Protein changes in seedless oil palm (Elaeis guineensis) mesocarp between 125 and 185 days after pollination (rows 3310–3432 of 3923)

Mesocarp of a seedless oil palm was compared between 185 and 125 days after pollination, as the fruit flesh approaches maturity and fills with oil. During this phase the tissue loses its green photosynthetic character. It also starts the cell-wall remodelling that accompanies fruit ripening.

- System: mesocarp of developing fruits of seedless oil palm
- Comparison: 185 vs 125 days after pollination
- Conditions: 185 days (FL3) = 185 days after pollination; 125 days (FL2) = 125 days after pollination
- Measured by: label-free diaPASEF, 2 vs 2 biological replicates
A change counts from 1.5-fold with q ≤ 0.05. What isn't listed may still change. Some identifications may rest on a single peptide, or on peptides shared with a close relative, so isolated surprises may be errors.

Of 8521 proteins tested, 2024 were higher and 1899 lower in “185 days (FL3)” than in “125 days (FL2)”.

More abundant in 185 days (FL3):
Gene or accession,Name,Fold,Consistent replicates
ncbi_105048026,XP_010925517.1 profilin-1,1.7-fold,2/2
ncbi_105043706,XP_010919668.1 uncharacterized Rho GTPase-activating protein At5g61530,1.7-fold,2/2
ncbi_105034286,XP_010907672.1 uncharacterized protein LOC105034286 isoform X1,1.7-fold,2/2
ncbi_105034565,XP_010908076.1 ADP-ribosylation factor GTPase-activating protein AGD4 isoform X1,1.7-fold,2/2
ncbi_105038173,XP_010912190.1 PP2A regulatory subunit TAP46,1.7-fold,2/2
ncbi_105034692,XP_010908240.1 chorismate mutase 2,1.7-fold,2/2
ncbi_105057477,XP_010938396.1 beta-glucosidase 22,1.7-fold,2/2
ncbi_105050136,XP_010928335.1 protein TPR3 isoform X1,1.7-fold,2/2
ncbi_105040575,"XP_010915459.1 citrate synthase, glyoxysomal",1.7-fold,2/2
ncbi_105056326,XP_010936787.1 protein Dr1 homolog isoform X1,1.7-fold,2/2
ncbi_105040981,XP_010916056.1 C2 domain-containing protein At1g53590,1.7-fold,2/2
ncbi_105059187,XP_010940720.1 phospholipid--sterol O-acyltransferase isoform X1,1.7-fold,2/2
ncbi_105048107,"XP_010925610.2 aspartate aminotransferase, mitochondrial",1.7-fold,2/2
ncbi_105060112,XP_010942028.1 coatomer subunit gamma-2 isoform X1,1.7-fold,2/2
ncbi_105056393,XP_010936875.1 probable histidine kinase 4,1.7-fold,2/2
ncbi_105042585,XP_010918173.1 prolyl endopeptidase,1.7-fold,2/2
ncbi_105052538,XP_010931678.1 glyoxysomal fatty acid beta-oxidation multifunctional protein MFP-a,1.7-fold,2/2
ncbi_105034656,XP_010908197.1 uncharacterized protein At5g48480,1.7-fold,2/2
ncbi_105037054,"XP_010911058.3 aquaporin SIP1-1, partial",1.7-fold,2/2
ncbi_105032063,XP_010904707.1 COP9 signalosome complex subunit 2,1.7-fold,2/2
ncbi_105036138,XP_010910183.1 uncharacterized protein LOC105036138 isoform X1,1.7-fold,2/2
ncbi_105059533,XP_010941161.1 uncharacterized protein LOC105059533 isoform X1,1.7-fold,2/2
ncbi_105047779,XP_010925154.1 trafficking protein particle complex subunit 2 isoform X1,1.7-fold,2/2
ncbi_105049025,XP_010926864.1 ADP-ribosylation factor GTPase-activating protein AGD3 isoform X1,1.7-fold,2/2
ncbi_105045567,XP_010922202.1 NADPH:quinone oxidoreductase,1.7-fold,2/2
ncbi_105060648,XP_010942740.1 26S proteasome non-ATPase regulatory subunit 13 homolog B,1.7-fold,2/2
ncbi_105046297,"XP_019705856.1 probable amino-acid acetyltransferase NAGS1, chloroplastic",1.7-fold,2/2
ncbi_105060529,"XP_010942589.1 indole-3-glycerol phosphate synthase, chloroplastic",1.7-fold,2/2
ncbi_105048636,XP_029121477.1 putative bifunctional dihydrofolate reductase-thymidylate synthase,1.7-fold,2/2
ncbi_105056133,XP_010936554.1 serine/threonine-protein phosphatase PP2A-1 catalytic subunit isoform X1,1.7-fold,2/2
ncbi_105052959,XP_010932246.1 uncharacterized protein LOC105052959,1.7-fold,2/2
ncbi_105059435,XP_010941028.1 uncharacterized protein LOC105059435,1.7-fold,2/2
ncbi_105034085,XP_010907410.1 clathrin heavy chain 1,1.7-fold,2/2
ncbi_105058141,"XP_019710590.1 ATP-dependent Clp protease proteolytic subunit 6, chloroplastic",1.7-fold,2/2
ncbi_105055021,XP_019709454.1 mitochondrial carnitine/acylcarnitine carrier-like protein isoform X1,1.7-fold,2/2
ncbi_105033849,XP_010907097.1 arabinosyltransferase XEG113 isoform X1,1.7-fold,2/2
ncbi_105040036,XP_010914719.1 peroxidase 5,1.7-fold,2/2
ncbi_105056662,XP_010937250.1 alanine aminotransferase 2 isoform X1,1.7-fold,2/2
ncbi_105034952,XP_010908611.1 endoplasmic reticulum-Golgi intermediate compartment protein 3,1.7-fold,2/2
ncbi_105060239,XP_010942153.1 transmembrane 9 superfamily member 11,1.7-fold,2/2
ncbi_105058322,"XP_010939502.1 ATP-dependent 6-phosphofructokinase 5, chloroplastic",1.7-fold,2/2
ncbi_105049388,XP_019708104.1 LOW QUALITY PROTEIN: vacuolar protein sorting-associated protein 26B-like,1.7-fold,2/2
ncbi_105041017,XP_010916103.2 probable WRKY transcription factor 31,1.7-fold,2/2
ncbi_105052614,XP_010931776.1 importin subunit alpha,1.7-fold,2/2
ncbi_105052170,XP_010931203.1 uracil phosphoribosyltransferase,1.7-fold,2/2
ncbi_105055093,"XP_010935108.1 3-dehydroquinate synthase, chloroplastic",1.7-fold,2/2
ncbi_105043753,XP_010919741.1 GTP-binding protein YPTM2,1.7-fold,2/2
ncbi_105048694,"XP_010926402.1 methylcrotonoyl-CoA carboxylase beta chain, mitochondrial isoform X1",1.7-fold,2/2
ncbi_105058329,XP_010939514.1 haloacid dehalogenase-like hydrolase domain-containing protein 3 isoform X1,1.7-fold,2/2
ncbi_105052492,"XP_010931621.1 electron transfer flavoprotein subunit alpha, mitochondrial isoform X1",1.7-fold,2/2
ncbi_105060540,"XP_010942603.1 acetyl-CoA acetyltransferase, cytosolic 1",1.7-fold,2/2
ncbi_105046684,"XP_029120838.1 LOW QUALITY PROTEIN: chorismate mutase 3, chloroplastic",1.7-fold,2/2
ncbi_105042779,XP_010918400.1 bifunctional nitrilase/nitrile hydratase NIT4B isoform X1,1.7-fold,2/2
ncbi_105046433,XP_010923320.2 LOW QUALITY PROTEIN: putative vesicle-associated membrane protein 726,1.7-fold,2/2
ncbi_105040821,XP_010915825.1 protein disulfide isomerase-like 1-5 isoform X1,1.7-fold,2/2
ncbi_105039371,"XP_029118645.1 stromal processing peptidase, chloroplastic isoform X1",1.7-fold,2/2
ncbi_105050067,XP_010928228.1 enhanced ethylene response protein 5,1.7-fold,2/2
ncbi_105055798,XP_010936092.1 uncharacterized protein LOC105055798 isoform X1,1.7-fold,2/2
ncbi_105042892,XP_010918556.1 FT-interacting protein 3,1.7-fold,2/2
ncbi_105059942,XP_010941771.1 dolichyl-diphosphooligosaccharide--protein glycosyltransferase subunit DAD1 isoform X1,1.7-fold,2/2
ncbi_105058717,"XP_010940036.1 histidinol-phosphate aminotransferase, chloroplastic",1.7-fold,2/2
ncbi_105052424,XP_010931522.1 dual specificity protein phosphatase 12,1.7-fold,2/2

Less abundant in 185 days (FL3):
Gene or accession,Protein name,Fold,Consistent replicates
ncbi_105052422,"XP_010931520.1 acyl carrier protein 1, mitochondrial",1.7-fold,2/2
ncbi_105033698,XP_010906895.1 40S ribosomal protein S17,1.7-fold,2/2
ncbi_105058442,XP_010939686.1 tRNA (cytosine(34)-C(5))-methyltransferase isoform X1,1.6-fold,2/2
ncbi_105052536,XP_010931676.1 U1 small nuclear ribonucleoprotein A,1.6-fold,2/2
ncbi_105041698,XP_010916995.1 co-chaperone protein p23-1,1.6-fold,2/2
ncbi_105050432,XP_010928749.1 protein starmaker,1.6-fold,2/2
ncbi_105051453,XP_010930215.1 purple acid phosphatase 18,1.6-fold,2/2
ncbi_105051174,XP_010929788.1 uncharacterized WD repeat-containing protein C17D11.16,1.6-fold,2/2
ncbi_105040684,XP_010915634.1 CTP synthase,1.6-fold,2/2
ncbi_105041905,XP_010917276.1 universal stress protein PHOS32,1.6-fold,2/2
ncbi_105047317,XP_010924497.1 far upstream element-binding protein 1,1.6-fold,2/2
ncbi_105060014,XP_029116270.1 nuclear pore complex protein NUP58,1.6-fold,2/2
ncbi_105046559,"XP_029120822.1 NADH dehydrogenase [ubiquinone] flavoprotein 2, mitochondrial isoform X1",1.6-fold,2/2
ncbi_105053465,XP_010932926.1 probable prolyl 4-hydroxylase 7,1.6-fold,2/2
ncbi_105059648,XP_010941330.1 SKP1-like protein 1,1.6-fold,2/2
ncbi_105041643,XP_010916913.1 inositol-3-phosphate synthase,1.6-fold,2/2
ncbi_105061100,XP_029116543.1 uncharacterized protein LOC105061100 isoform X2,1.6-fold,2/2
ncbi_105057842,XP_010938849.1 uncharacterized protein LOC105057842,1.6-fold,2/2
ncbi_105035857,XP_019703020.1 small nuclear ribonucleoprotein-associated protein B,1.6-fold,2/2
ncbi_105038608,XP_010912767.1 protein FAM136A,1.6-fold,2/2
ncbi_105048321,"XP_010925911.1 probable lactoylglutathione lyase, chloroplastic isoform X1",1.6-fold,2/2
ncbi_105043760,XP_029119992.1 protein mago nashi homolog isoform X1,1.6-fold,2/2
ncbi_105057226,"XP_010938047.1 ABC transporter I family member 6, chloroplastic",1.6-fold,2/2
ncbi_105048745,XP_010926483.1 GTPase activating protein 1,1.6-fold,2/2
ncbi_105055768,XP_010936044.1 putative G3BP-like protein isoform X1,1.6-fold,2/2
ncbi_105061091,XP_010943347.1 kanadaptin,1.6-fold,2/2
ncbi_105032009,XP_010904628.1 LOW QUALITY PROTEIN: alanine--tRNA ligase-like,1.6-fold,2/2
ncbi_105054856,XP_010934774.1 uncharacterized protein LOC105054856,1.6-fold,2/2
ncbi_105053455,XP_010932912.1 mediator of RNA polymerase II transcription subunit 20a isoform X1,1.6-fold,2/2
ncbi_105052971,XP_010932263.1 glycosyl hydrolase 5 family protein,1.6-fold,2/2
ncbi_105054259,XP_010934049.2 ubiquitin-conjugating enzyme E2 variant 1D,1.6-fold,2/2
ncbi_105038565,XP_019701383.1 uncharacterized protein LOC105038565,1.6-fold,2/2
ncbi_105058070,XP_010939153.1 ribosome biogenesis protein WDR12 homolog,1.6-fold,2/2
ncbi_105050776,XP_010929230.1 probable protein phosphatase 2C 62 isoform X1,1.6-fold,2/2
ncbi_105033486,XP_010906619.1 uncharacterized protein LOC105033486 isoform X1,1.6-fold,2/2
ncbi_105051522,XP_010930312.1 cytochrome B5,1.6-fold,2/2
ncbi_105042230,"XP_010917651.1 sec-independent protein translocase protein TATA, chloroplastic isoform X1",1.6-fold,2/2
ncbi_105053119,XP_010932466.1 pre-rRNA-processing protein TSR2,1.6-fold,2/2
ncbi_105044500,"XP_010920727.1 probable glutathione S-transferase DHAR1, cytosolic isoform X1",1.6-fold,2/2
ncbi_105055498,XP_010935643.1 splicing factor U2af large subunit A isoform X1,1.6-fold,2/2
ncbi_105052742,XP_019701921.2 disease resistance protein At4g27190-like,1.6-fold,2/2
ncbi_105039586,XP_029118696.1 serine/arginine-rich splicing factor RSZ21A isoform X1,1.6-fold,2/2
ncbi_105054223,XP_010933997.1 protein EARLY FLOWERING 5,1.6-fold,2/2
ncbi_105034665,XP_010908206.1 probable calcium-binding protein CML10,1.6-fold,2/2
ncbi_105043118,XP_010918834.1 CLIP-associated protein isoform X1,1.6-fold,2/2
ncbi_105032459,XP_010905215.1 probable linoleate 9S-lipoxygenase 4,1.6-fold,2/2
ncbi_105051724,XP_010930603.2 methylthioribose-1-phosphate isomerase,1.6-fold,2/2
ncbi_105033005,XP_010905921.1 protein CELLULOSE SYNTHASE INTERACTIVE 1,1.6-fold,2/2
ncbi_105051105,"XP_010929699.1 peptidyl-prolyl cis-trans isomerase FKBP19, chloroplastic",1.6-fold,2/2
ncbi_105045532,XP_019705875.1 uncharacterized protein At4g28440-like isoform X1,1.6-fold,2/2
ncbi_105038873,XP_010913092.1 proteasome assembly chaperone 4,1.6-fold,2/2
ncbi_105046130,XP_010922949.1 60S ribosomal protein L30,1.6-fold,2/2
ncbi_105060260,XP_029116334.1 methyltransferase N6AMT1 isoform X1,1.6-fold,2/2
ncbi_105033498,XP_010906630.1 DEAD-box ATP-dependent RNA helicase 53,1.6-fold,2/2
ncbi_105038974,XP_010913223.1 heat shock protein 81-1,1.6-fold,2/2
ncbi_105035268,XP_010909082.1 zinc finger protein zpr1 isoform X1,1.6-fold,2/2
ncbi_105044348,XP_010920509.1 tropinone reductase homolog At5g06060,1.6-fold,2/2
ncbi_105052864,"XP_010932135.1 uncharacterized protein At2g39795, mitochondrial",1.6-fold,2/2
ncbi_105058674,XP_010939978.1 uncharacterized protein LOC105058674 isoform X1,1.6-fold,2/2
ncbi_105032882,XP_010905776.1 eukaryotic translation initiation factor 5,1.6-fold,2/2
ncbi_105033289,XP_010906326.1 protein XAP5 CIRCADIAN TIMEKEEPER,1.6-fold,2/2